**La-related protein 7 (LARP7) in Homo sapiens (entries 1 to 247 of 743)**

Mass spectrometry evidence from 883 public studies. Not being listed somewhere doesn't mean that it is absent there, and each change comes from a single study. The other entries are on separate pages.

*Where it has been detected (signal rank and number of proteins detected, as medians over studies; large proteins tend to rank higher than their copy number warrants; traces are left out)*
- metastatic pancreatic ductal adenocarcinoma tumor: no. 510 of 7000 (1 study)
- T-ALL cells: no. 640 of 7500 (1 study)
- iPSC-derived retinal pigment epithelium: no. 690 of 7600 (1 study)
- NALM-6 cells: no. 770 of 8100 (1 study)
- GSC456 glioblastoma stem cells: no. 730 of 7000 (1 study)
- HLE-B3 cells: no. 680 of 4600 (1 study)
- MEL202 R625G-DEG cells: no. 900 of 7900 (1 study)
- mammary xenograft tumor (Homo sapiens with Mus musculus): no. 950 of 8100 (1 study)
- prostate tumor orthograft (Homo sapiens with Mus musculus): no. 590 of 3000 (1 study)
- cultured breast cell line: no. 910 of 6900 (1 study)
- HL-60 cells: no. 820 of 5700 (3 studies, 780 to 2200)
- MCF7 and T47D cells: no. 1000 of 7400 (1 study)
- osteosarcoma cells: no. 1000 of 7100 (1 study)
- SW1463 cells: no. 1100 of 8600 (1 study)
- iPSC-derived neuronal cells: no. 1100 of 7600 (1 study)
- giant cell tumor of bone cells: no. 1100 of 7000 (1 study)
- OCI-Ly1 cells: no. 1200 of 7900 (1 study)
- KMS-34 cells: no. 910 of 4700 (1 study)
- Huh7 cells (Homo sapiens with MERS coronavirus): no. 1100 of 6900 (1 study)
- KM12L4a cells: no. 1000 of 5600 (1 study)
- 1BR3-hTERT cells: no. 1200 of 7400 (1 study)
- skin tumor: no. 1100 of 6500 (1 study)
- BT-549 cells: no. 1200 of 7000 (3 studies, 770 to 1300)
- RC-K8 cells: no. 1300 of 7800 (1 study)
- fibroblasts (Homo sapiens with Human betaherpesvirus 5): no. 1200 of 6900 (1 study)
- ovarian clear cell carcinoma cells: no. 1200 of 6100 (1 study)
- HFFF-TERT fibroblasts (Homo sapiens with Human betaherpesvirus 5): no. 1200 of 7000 (2 studies, 1200 to 1300)
- KBM-7 cells: no. 1300 of 7500 (1 study)
- N/TERT-1 keratinocytes: no. 1300 of 6900 (1 study)
- iPSC-derived neural cells: no. 1400 of 8300 (1 study)
- MFM223 and MDA-MB-231 cells: no. 1300 of 6900 (1 study)
- Hs 578T cells: no. 1200 of 5600 (2 studies, 380 to 2000)
- MOLT-4 cells: no. 1200 of 5600 (2 studies, 1000 to 1300)
- testis: no. 1200 of 5700 (1 study)
- LS180 cells: no. 1700 of 11000 (1 study)
- HCCLM3 cells: no. 1200 of 5800 (1 study)
- KCNR cells: no. 1500 of 8700 (1 study)
- CD34+ hematopoietic stem/progenitor cells: no. 1400 of 7000 (1 study)
- HT-1080 cells: no. 1500 of 8200 (3 studies, 1200 to 3300)
- fibroblasts (Homo sapiens with human cytomegalovirus): no. 1400 of 6600 (1 study)
- cancer cell lines: no. 1400 of 6900 (2 studies, 790 to 2000)
- PSN1 cells: no. 1600 of 8900 (1 study)
- Burkitt lymphoma tumor: no. 1200 of 4900 (1 study)
- tumor: no. 1400 of 6200 (1 study)
- KM12C cells: no. 1400 of 6800 (1 study)
- Merkel cell carcinoma xenograft tumor (Homo sapiens with Mus musculus): no. 1800 of 11000 (1 study)
- H460 cells: no. 1400 of 6500 (1 study)
- SK-MEL-28 cells: no. 1800 of 11000 (1 study)
- proximal tubular epithelial cells: no. 1400 of 6400 (1 study)
- THP-1 macrophages (Homo sapiens with Vaccinia virus): no. 1500 of 7200 (1 study)
- SEM cells: no. 1600 of 8100 (1 study)
- AMO-1 cells: no. 1100 of 3900 (2 studies, 660 to 1600)
- HK-2 cells: no. 1200 of 4600 (2 studies, 780 to 1600)
- HFFF-TERT fibroblasts: no. 1500 of 6900 (2 studies, 1100 to 1800)
- TEX cells: no. 1500 of 6800 (1 study)
- NB1 cells: no. 1600 of 8300 (2 studies, 800 to 2400)
- Huh7 cells (Homo sapiens with SARS coronavirus): no. 1400 of 6500 (1 study)
- SK-N-SH cells (Homo sapiens with Severe acute respiratory syndrome coronavirus 2): no. 1200 of 4600 (1 study)
- MAST109 cells: no. 1700 of 8700 (1 study)
- RD cells (Homo sapiens with Enterovirus A71): no. 920 of 2600 (1 study)
- HK-2 cells (Homo sapiens with Severe acute respiratory syndrome coronavirus 2): no. 1200 of 4300 (1 study)
- KM12 cells: no. 1300 of 5500 (2 studies, 470 to 2200)
- lymphoma cell lines: no. 1700 of 9100 (1 study)
- T24 cells: no. 1400 of 5700 (3 studies, 1300 to 3500)
- primary hepatocytes: no. 1300 of 5400 (2 studies, 310 to 2400)
- mesangial cells: no. 1500 of 6800 (1 study)
- 1321N1 cells: no. 1900 of 11000 (1 study)
- blastocyst: no. 1400 of 5800 (1 study)
- OMM2.3 cells: no. 1100 of 3300 (1 study)
- SNU-C5 cells (Homo sapiens with Escherichia coli): no. 1800 of 9100 (1 study)
- KM12SM cells: no. 1500 of 6700 (1 study)
- NCI-H1568 cells: no. 1600 of 7200 (1 study)
- SK-N-BE(2) cells (Homo sapiens with Human alphaherpesvirus 3): no. 1400 of 5600 (1 study)
- A549-hACE2 cells: no. 1600 of 6700 (1 study)
- Ramos cells: no. 1400 of 5500 (4 studies, 900 to 2000)
- HFFF-TERT fibroblasts (Homo sapiens with Vaccinia virus): no. 1600 of 6900 (2 studies, 1200 to 2000)
- EBC-1 cells: no. 1600 of 7100 (1 study)
- medulloblastoma tumor: no. 1800 of 8300 (1 study)
- anterior lens capsule: no. 1400 of 5500 (1 study)
- bone marrow plasma cells: no. 1400 of 4900 (2 studies, 1000 to 1700)
- HFFF2 cells: no. 1600 of 6700 (1 study)
- A549-hACE2 cells (Homo sapiens with Severe acute respiratory syndrome coronavirus 2): no. 1600 of 6700 (1 study)
- HaCaT cells (Homo sapiens with Human alphaherpesvirus 1): no. 1500 of 5800 (1 study)
- kidney tubular epithelial cells: no. 1900 of 9200 (1 study)
- VCaP cells: no. 1600 of 6300 (2 studies, 1300 to 1800)
- B cells: no. 1400 of 4900 (2 studies, 760 to 2000)
- D283 Med cells: no. 1900 of 9600 (1 study)
- OVCAR-8 cells: no. 1600 of 6300 (2 studies, 1100 to 2000)
- SNU-C5 cells: no. 1800 of 8000 (1 study)
- ventricular zone: no. 1000 of 2600 (1 study)
- mammary epithelial and breast cancer cell lines: no. 1300 of 4300 (1 study)
- HFFF2 cells (Homo sapiens with Human betaherpesvirus 5): no. 1700 of 6800 (1 study)
- valve interstitial cells: no. 1800 of 7600 (1 study)
- SU.86.86 cells: no. 1800 of 7900 (1 study)
- osteoblasts: no. 1700 of 7100 (1 study)
- urothelial cells: no. 1800 of 7500 (1 study)
- AML cells: no. 1600 of 5800 (4 studies, 1400 to 1800)
- low-grade serous ovarian carcinoma cell lines: no. 1500 of 5500 (1 study)
- Ewing sarcoma xenograft tumors (Homo sapiens with Mus musculus): no. 1600 of 5600 (1 study)
- LM2 cells: no. 1800 of 7400 (1 study)
- urothelial cells (Homo sapiens with BK polyomavirus): no. 1800 of 7500 (1 study)
- prostate cancer organoids: no. 1800 of 7100 (1 study)
- iPSC-derived cardiac cells: no. 1700 of 6800 (1 study)
- K029A cells: no. 1700 of 6600 (1 study)
- TIG-3 cells: no. 1700 of 6700 (1 study)
- GP2d cells: no. 1700 of 6200 (1 study)
- neural progenitor cells: no. 1800 of 7300 (3 studies, 1700 to 2100)
- LNCaP AI cells: no. 1700 of 6700 (1 study)
- imBMEP-A cells: no. 1300 of 3500 (1 study)
- neural stem cells: no. 2000 of 8400 (2 studies, 1300 to 2600)
- naive pluripotent stem cells: no. 1400 of 4300 (1 study)
- fibroblasts (Homo sapiens with Murine respirovirus): no. 1800 of 7300 (1 study)
- SK-N-BE(2) cells: no. 1700 of 6600 (2 studies, 1300 to 2200)
- AML blasts: no. 1600 of 5800 (2 studies, 1400 to 1900)
- WM239A cells: no. 1800 of 7200 (1 study)
- renal proximal tubular epithelial cells: no. 1900 of 7500 (1 study)
- U1 cells (Homo sapiens with Human immunodeficiency virus 1): no. 1700 of 6400 (1 study)
- 22Rv1 cells: no. 1600 of 5600 (6 studies, 1100 to 2400)
- mobilized peripheral blood CD34+ cells: no. 2000 of 8300 (1 study)
- renal proximal tubular epithelial cells (Homo sapiens with BK polyomavirus): no. 1900 of 7500 (1 study)
- PNT1A cells: no. 1600 of 5300 (1 study)
- coronary artery smooth muscle cells: no. 1400 of 4000 (1 study)
- Mast97 cells: no. 2100 of 8700 (1 study)
- myocardium: no. 1700 of 6000 (1 study)
- double-positive cells: no. 1700 of 5800 (1 study)
- LS1034 cells: no. 2000 of 7900 (1 study)
- colorectal cancer organoids: no. 1800 of 6200 (3 studies, 1200 to 3900)
- leukemic stem/progenitor cells: no. 2000 of 7800 (1 study)
- cervical squamous cell carcinoma cells: no. 1800 of 6300 (1 study)
- U937 cells: no. 1800 of 5800 (5 studies, 1200 to 2700)
- AC16 cells (Homo sapiens with Severe acute respiratory syndrome coronavirus 2): no. 1500 of 4400 (1 study)
- neurons: no. 1800 of 5800 (1 study)
- NCI-H660 cells: no. 2300 of 9500 (1 study)
- EOL-1 cells: no. 1800 of 5900 (1 study)
- BT-474 cells: no. 1800 of 5800 (4 studies, 630 to 2900)
- HMy2.C1R cells: no. 2100 of 7700 (1 study)
- 2-cell embryo: no. 1800 of 6100 (1 study)
- KYSE-270 cells: no. 2100 of 8300 (1 study)
- JJN-3 cells: no. 2200 of 8400 (1 study)
- differentiated neurons: no. 1300 of 3200 (1 study)
- EA.hy926 cells: no. 2100 of 7900 (2 studies, 2000 to 2200)
- cultured cancer cells: no. 2200 of 8300 (1 study)
- UM-UC-3 cells: no. 1700 of 5200 (1 study)
- SH-SY5Y cells: no. 2100 of 7500 (13 studies, middle half 1500 to 2500)
- Hep3B2.1-7 cells: no. 1900 of 6600 (1 study)
- CHME3 cells: no. 1500 of 3800 (1 study)
- HEK293 cells: no. 1900 of 6600 (39 studies, middle half 1700 to 2300)
- diffuse intrinsic pontine glioma cells: no. 1200 of 2600 (1 study)
- peripheral blood AML blasts: no. 1800 of 5500 (1 study)
- Ishikawa cells: no. 1800 of 5400 (2 studies, 1500 to 2000)
- BT-20 cells: no. 1900 of 6000 (2 studies, 1500 to 2200)
- astrocytes (Homo sapiens with Human immunodeficiency virus 1 with Severe acute respiratory syndrome coronavirus 2): no. 1800 of 5600 (1 study)
- HAP1 cells: no. 2000 of 7100 (11 studies, middle half 1800 to 2100)
- LUHMES cells: no. 1700 of 4700 (2 studies, 1400 to 1900)
- peripheral blood leukemia cells: no. 1800 of 5600 (3 studies, 1700 to 1900)
- ARPE-19 cells: no. 2000 of 6600 (2 studies, 1300 to 2700)
- U-87 MG cells: no. 2100 of 7400 (3 studies, 1600 to 2300)
- ML-2 cells: no. 1900 of 5800 (1 study)
- neuroblastoma cells: no. 1500 of 3800 (1 study)
- prostate cancer cells: no. 2400 of 9600 (1 study)
- Panc 10.05 cells: no. 1800 of 5500 (1 study)
- retinal pigment epithelium: no. 2100 of 7100 (1 study)
- thymus: no. 1400 of 3100 (1 study)
- RKO cells: no. 2000 of 6500 (6 studies, 1300 to 2700)
- K562 cells: no. 2000 of 6100 (21 studies, middle half 1600 to 2300)
- bone marrow mesenchymal stem cells: no. 1900 of 5500 (2 studies, 1500 to 2200)
- SW480 and SW620 cells: no. 1500 of 3700 (1 study)
- THP-1 macrophages: no. 1900 of 5500 (5 studies, 1500 to 2900)
- stem cell-derived cardiomyocyte aggregates: no. 1600 of 4000 (1 study)
- Capan-2 cells: no. 1800 of 4900 (1 study)
- Flp-In T-REx 293 cells: no. 2300 of 8300 (1 study)
- COR-L24 cells: no. 2300 of 8500 (1 study)
- trophectoderm-like cells: no. 2400 of 8600 (1 study)
- A549 cells (Homo sapiens with Severe acute respiratory syndrome coronavirus 2): no. 2000 of 6000 (2 studies, 1800 to 2200)
- hematopoietic stem cells: no. 1500 of 3500 (1 study)
- NCI-H929 cells: no. 2400 of 8500 (1 study)
- telencephalic organoids: no. 2000 of 5900 (1 study)
- ME-1 cells: no. 2000 of 5800 (1 study)
- embryonic stem cells: no. 2200 of 7200 (5 studies, 1100 to 3400)
- luminal progenitor cells: no. 2000 of 5800 (1 study)
- RPMI-8226 cells: no. 2000 of 6200 (2 studies, 1700 to 2400)
- NCI-H1975 cells: no. 2300 of 7900 (1 study)
- THP-1 cells: no. 1800 of 5000 (16 studies, middle half 1200 to 2000)
- Mono-Mac-6 cells: no. 2000 of 6000 (1 study)
- VL-17A cells: no. 2000 of 6100 (1 study)
- SeAx cells: no. 1500 of 3500 (1 study)
- OCI-AML2 cells: no. 1900 of 5200 (2 studies, 1600 to 2200)
- NB4 cells: no. 1800 of 4900 (2 studies, 1700 to 1900)
- MDA-MB-231 cells: no. 1900 of 5100 (25 studies, middle half 1600 to 2500)
- hTERT RPE-1 cells: no. 2300 of 7800 (2 studies, 1700 to 3000)
- astrocytes (Homo sapiens with Severe acute respiratory syndrome coronavirus 2): no. 2000 of 5600 (1 study)
- esophagus: no. 2000 of 5800 (3 studies, 1400 to 3800)
- MCF-7 cells: no. 1900 of 5400 (25 studies, middle half 1400 to 2300)
- TT cells: no. 2400 of 8100 (1 study)
- THP-1 cells (Homo sapiens with Semliki Forest virus): no. 1900 of 4900 (1 study)
- cancer-associated fibroblasts: no. 2200 of 6700 (2 studies, 2100 to 2300)
- JeKo-1 cells: no. 2000 of 5500 (1 study)
- MCF10A cells: no. 2200 of 6800 (6 studies, 580 to 3700)
- synovial membrane: no. 2200 of 7000 (1 study)
- ovarian carcinoma: no. 1800 of 4400 (1 study)
- embryoid bodies: no. 2300 of 7200 (1 study)
- liver sinusoidal endothelial cells: no. 2200 of 6800 (1 study)
- acute myeloid leukemia cells: no. 1800 of 4300 (1 study)
- MV4-11 cells: no. 2200 of 6300 (6 studies, 2000 to 2700)
- fibroblasts: no. 2300 of 7000 (4 studies, 1600 to 2900)
- T-REx-293 cells: no. 2300 of 7100 (2 studies, 1900 to 2700)
- HEK293T cells: no. 2000 of 5500 (41 studies, middle half 1500 to 2400)
- HPAF-II cells: no. 1900 of 4900 (1 study)
- Kasumi-1 cells: no. 1800 of 4500 (3 studies, 1400 to 2400)
- MD55A3 cells: no. 2400 of 7700 (1 study)
- LNCaP cells: no. 2100 of 6000 (7 studies, 1500 to 3000)
- CD4+ T cells: no. 2400 of 7700 (2 studies, 2200 to 2700)
- medulloblastoma: no. 2400 of 7700 (2 studies, 1700 to 3100)
- OECM-1 cells: no. 2300 of 6700 (1 study)
- PL-21 cells: no. 2100 of 5700 (1 study)
- CD8+ CAR-T cells: no. 2200 of 6400 (1 study)
- HCT116 cells: no. 2100 of 5900 (26 studies, middle half 1900 to 2400)
- MKL-1 cells (Homo sapiens with Merkel cell polyomavirus): no. 1700 of 3900 (1 study)
- HPAC cells: no. 2200 of 6100 (1 study)
- A-498 cells: no. 2400 of 7400 (1 study)
- PLB-985 cells: no. 2100 of 5900 (1 study)
- A549-ACE2 cells (Homo sapiens with Severe acute respiratory syndrome coronavirus 2): no. 2100 of 5700 (3 studies, 1500 to 3600)
- NLF cells: no. 1700 of 3600 (1 study)
- pancreatic neuroendocrine neoplasm: no. 2400 of 7000 (1 study)
- SK-BR-3 cells: no. 2100 of 5600 (3 studies, 1200 to 2900)
- WaGa cells (Homo sapiens with Merkel cell polyomavirus): no. 1800 of 4200 (1 study)
- Flp-In 293 cells: no. 2500 of 7700 (1 study)
- aortic smooth muscle cells: no. 2000 of 5300 (1 study)
- A549 cells (Homo sapiens with Simian adenovirus Y25 with Severe acute respiratory syndrome coronavirus 2): no. 2300 of 6400 (1 study)
- BJ-5ta cells: no. 2300 of 6400 (1 study)
- A549 cells (Homo sapiens with Influenza A virus): no. 2400 of 7100 (4 studies, 890 to 3600)
- A549-ACE2 cells: no. 2100 of 5700 (3 studies, 1500 to 3200)
- pericytes: no. 2300 of 6500 (1 study)
- SCC13 cells: no. 1900 of 4400 (1 study)
- MOLM-13 cells: no. 2200 of 5800 (3 studies, 1100 to 3000)
- CD4+ CAR-T cells: no. 2000 of 5100 (1 study)
- placenta barrier model: no. 2400 of 7000 (1 study)
- spleen: no. 1600 of 3200 (1 study)
- glioma stem cells: no. 2400 of 7000 (3 studies, 2300 to 3200)
- UT-7 cells: no. 2200 of 5900 (1 study)
- liver metastasis: no. 2400 of 7000 (1 study)
- iPSC-derived dopaminergic neurons: no. 2700 of 8800 (1 study)
- BLM cells: no. 2500 of 7700 (1 study)
- SKM-1 cells: no. 2200 of 6000 (1 study)
- OCI-AML3 cells: no. 1900 of 4300 (3 studies, 1200 to 2100)
- 451Lu cells: no. 1800 of 4000 (1 study)
- HEK293A cells: no. 1900 of 4400 (1 study)